Title: Arabidopsis thaliana At1g10640 (Pectin lyase-like superfamily protein)

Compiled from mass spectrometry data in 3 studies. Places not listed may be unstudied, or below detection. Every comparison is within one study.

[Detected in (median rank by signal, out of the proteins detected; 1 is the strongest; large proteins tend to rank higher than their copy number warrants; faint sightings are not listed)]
leaf; rank 2700 of 4300 (1 study)

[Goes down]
ciaf1-1 mutant vs wild type Col-0 [leaves of mature rosette of Arabidopsis thaliana]: 1.3-fold (n=2)

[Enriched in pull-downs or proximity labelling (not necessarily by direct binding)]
SPL-GFP anti-GFP pull-down vs input [anti-GFP pull-downs from nuclear extracts of induced inflorescences of Arabidopsis thaliana pSPL:SPL-GFP pAP1:AP1-GR ap1 cal plants at 9 days after induction vs nuclear extracts of induced inflorescences of Arabidopsis thaliana pSPL:SPL-GFP pAP1:AP1-GR ap1 cal plants at 9 days after induction]: 12-fold (n=4)